Rattus norvegicus Lap3 (Cytosol aminopeptidase)

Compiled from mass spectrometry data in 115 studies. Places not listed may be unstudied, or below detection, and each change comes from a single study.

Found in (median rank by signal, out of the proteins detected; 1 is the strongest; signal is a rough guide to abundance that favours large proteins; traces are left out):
• intestinal fluid: no. 42 of 480 (1 study)
• liver: no. 120 of 3000 (14 studies, middle half 110 to 150)
• oligodendrocyte precursor cells: no. 190 of 3400 (1 study)
• spermatocytes: no. 270 of 4300 (1 study)
• primary hepatocytes: no. 200 of 2200 (1 study)
• cardiac fibroblasts: no. 260 of 2800 (1 study)
• kidney: no. 320 of 4000 (6 studies, 300 to 500)
• heart primordium: no. 440 of 7200 (1 study)
• spermatids: no. 370 of 4200 (1 study)
• cerebrospinal fluid: no. 180 of 990 (1 study)
• Sertoli cells: no. 390 of 4400 (1 study)
• NR8383 cells: no. 360 of 3700 (2 studies, 270 to 460)
• frontal cortex: no. 460 of 5800 (2 studies, 340 to 590)
• primitive heart tube: no. 520 of 7100 (1 study)
• NR8383 macrophages: no. 230 of 1300 (1 study)
• ovary: no. 340 of 2400 (1 study)
• spinal cord: no. 520 of 5500 (4 studies, 300 to 700)
• astrocytes: no. 340 of 2200 (2 studies, 300 to 380)
• left ventricle: no. 520 of 5400 (1 study)
• right ventricle: no. 530 of 5300 (1 study)
• lateral septum: no. 460 of 3800 (1 study)
• kidney tubules: no. 590 of 5900 (1 study)
• PC12 cells: no. 460 of 3600 (3 studies, 290 to 690)
• cultured neuronal cells: no. 650 of 6300 (1 study)
• lung: no. 590 of 5100 (3 studies, 460 to 910)
• right atrium: no. 630 of 5700 (1 study)
• INS-1E cells: no. 840 of 10000 (1 study)
• RCS cells: no. 490 of 3400 (1 study)
• spleen: no. 430 of 2600 (1 study)
• thymus: no. 520 of 3800 (1 study)
• neurointermediate lobe of pituitary: no. 760 of 7400 (2 studies)
• cardiomyocyte-neuron co-culture: no. 450 of 2500 (1 study)
• left atrium: no. 690 of 5600 (1 study)
• R28 cells: no. 600 of 4200 (1 study)
• ependymal cells: no. 310 of 1100 (1 study)
• medial prefrontal cortex: no. 630 of 4500 (1 study)
• liver microtissues: no. 280 of 880 (1 study)
• INS-1 cells: no. 700 of 5000 (1 study)
• INS-1 832/13 cells: no. 560 of 3200 (1 study)
• glomerulus: no. 780 of 6200 (1 study)
• C6 cells: no. 320 of 1100 (2 studies, 220 to 430)
• hippocampus: no. 660 of 4200 (10 studies, middle half 520 to 990)
• testis: no. 560 of 3000 (4 studies, 430 to 610)
• neocortex: no. 600 of 3300 (1 study)
• cardiomyocytes: no. 660 of 3500 (4 studies, 400 to 930)
• gastrocnemius muscle: no. 230 of 400 (1 study)
• medial amygdala: no. 790 of 4500 (1 study)
• nucleus accumbens: no. 900 of 5900 (2 studies, 870 to 930)
• spinal dorsal horn: no. 490 of 1700 (1 study)
• bone marrow mesenchymal stromal cells: no. 1000 of 7300 (1 study)
• brain: no. 680 of 3200 (9 studies, middle half 450 to 780)
• cochlea: no. 540 of 2000 (1 study)
• colon: no. 510 of 1800 (1 study)
• heart ventricle: no. 580 of 2100 (1 study)
• heart: no. 590 of 2100 (13 studies, middle half 490 to 670)
• trigeminal ganglion: no. 920 of 4800 (1 study)
• heart left ventricle: no. 820 of 3300 (4 studies, 320 to 1000)
• cerebral cortex: no. 910 of 3900 (1 study)
• atrial cardiomyocytes: no. 970 of 4400 (1 study)
• skeletal muscle: no. 740 of 2600 (2 studies, 630 to 860)
• urine: no. 670 of 1900 (1 study)
• muscle: no. 590 of 1400 (1 study)
• visual cortex: no. 680 of 1900 (1 study)
• cerebellar white matter: no. 1100 of 4900 (1 study)
• retina: no. 420 of 690 (1 study)
• submandibular gland: no. 1100 of 4700 (1 study)
• cortical neurons: no. 1200 of 4700 (1 study)
• plantaris muscle: no. 780 of 1100 (1 study)
• cerebellum molecular layer: no. 1800 of 5100 (1 study)
• prostate: no. 1600 of 3900 (1 study)

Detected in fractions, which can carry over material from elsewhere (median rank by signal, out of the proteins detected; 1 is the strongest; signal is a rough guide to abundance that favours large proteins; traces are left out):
• prefrontal cortex, synaptosol: no. 92 of 850 (1 study)
• juxtamedullary renal cortex, depleted of abundant proteins: no. 150 of 1500 (1 study)
• outer renal cortex, depleted of abundant proteins: no. 150 of 1500 (1 study)
• prefrontal cortex, non-synaptic mitochondria: no. 150 of 960 (1 study)
• liver, microsomes: no. 360 of 5400 (1 study)
• NR8383 macrophages, culture medium: no. 130 of 540 (1 study)
• NR8383 cells, culture medium: no. 160 of 780 (1 study)
• prefrontal cortex, cytosol: no. 220 of 1200 (2 studies)
• primary hepatocytes, culture medium: no. 180 of 720 (1 study)
• frontal cortex, synaptosomes: no. 580 of 6700 (1 study)
• cardiomyocytes, membranes and myofilaments: no. 290 of 1500 (1 study)
• PC12 cells, culture medium: no. 310 of 1600 (2 studies, 280 to 330)
• cultured neuronal cells, culture medium: no. 470 of 2900 (1 study)
• hippocampus, synaptoneurosomes: no. 560 of 3800 (1 study)
• INS-1E cells, cytoplasm: no. 780 of 6800 (1 study)
• striatum, membranes: no. 470 of 2400 (1 study)
• hippocampus, synaptosomes: no. 480 of 2100 (1 study)
• L6 myoblasts, membranes: no. 940 of 6200 (1 study)
• prefrontal cortex, synaptosomes: no. 530 of 1800 (1 study)
• INS-1E cells, membranes: no. 1400 of 9300 (1 study)

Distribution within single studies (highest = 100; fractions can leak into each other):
• liver 100, kidney 37, lung 16, spleen 16, down to heart 10
• kidney 100, lung 42, testis 42, skeletal muscle 29
• liver 100, kidney 54, brain 27, testis 27
• fractions of INS-1E cells: cytoplasm 100, whole 64, membranes 32, nucleus 10

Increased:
• right brain hemisphere of postnatal day 7 Wistar rat pups; hypoxia-ischemia with placebo vs sham surgery: 1.7× (n=12)
• hippocampus of young (1.5-month-old) male rats; NHE6 knockout vs wild type: 1.4× (n=7)
• liver of rats; ZSF1 obese HFpEF vs WKY control: 1.6× (n=5)

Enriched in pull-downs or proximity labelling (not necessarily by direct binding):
• pull-downs from primary rat cortical neuron cultures; Lys63-ubiquitin pull-down vs control pull-down: 8.2× (n=3)

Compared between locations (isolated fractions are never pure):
• Rattus norvegicus; brain vs liver: 3.2× lower (n=3)
• Rattus norvegicus; C6 glioma cells vs astrocytes: 1.7× higher (n=11)
• Rattus norvegicus INS-1E cells; membrane fraction vs total lysate: 2.5× lower (n=3)
• Rattus norvegicus INS-1E cells; nucleus vs total lysate: 7× lower (n=3)
• Rattus norvegicus; kidney vs lung: 2.6× higher (n=8, technical repeats)
• Rattus norvegicus; kidney vs liver: 1.9× lower (n=3)
• Rattus norvegicus; tubules vs glomeruli, after ex vivo perifusion: 1.8× higher (n=3)
• heart tissue of rats; left atrium vs left ventricle: 1.7× lower (n=3)
• Rattus norvegicus; liver vs brain: 7× higher (n=8, technical repeats)
• Rattus norvegicus; lung vs kidney: 2.6× lower (n=4)
• Rattus norvegicus; skeletal muscle vs liver, both fresh frozen: 10× lower (n=4)
• heart tissue of rats; right atrium vs right ventricle: 1.5× lower (n=3)
• Rattus norvegicus; leg muscle vs kidney: 3.1× lower (n=4)
• Rattus norvegicus; testis vs liver, both fresh frozen: 5.5× lower (n=4)
• Rattus norvegicus; testis vs kidney: 2.3× lower (n=4)
• Rattus norvegicus; testis vs liver: 3.6× lower (n=3)